Title: VIT_07s0005g03790 (Succinate--CoA ligase) in Vitis vinifera

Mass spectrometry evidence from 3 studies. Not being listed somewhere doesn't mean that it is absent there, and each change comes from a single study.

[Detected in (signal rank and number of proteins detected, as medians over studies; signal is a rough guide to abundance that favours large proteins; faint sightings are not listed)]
- berry skin (Vitis vinifera with Vitis labrusca) — rank 86 of 820 (1 study)
- leaf petiole (Vitis vinifera with Grapevine red blotch virus) — rank 200 of 4000 (1 study)
- leaf (Vitis vinifera with Grapevine red blotch virus) — rank 180 of 3000 (1 study)
- leaf — rank 190 of 2900 (1 study)
- leaf petiole — rank 230 of 3900 (1 study)
- berry skin — rank 140 of 1000 (1 study)
- berry skin (Vitis vinifera with Vitis berlandieri with Vitis riparia) — rank 160 of 1000 (1 study)
- young leaf — rank 270 of 2400 (1 study)
- young leaf (Vitis vinifera with Grapevine red blotch virus) — rank 270 of 2400 (1 study)
- berry mesocarp — rank 250 of 1400 (1 study)

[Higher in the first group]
- post-veraison vs pre-veraison — berry mesocarp of Niagara Rosada grapevine — 2.1-fold (n=3)
- post-veraison vs veraison — berry mesocarp of Niagara Rosada grapevine — 1.6-fold (n=3)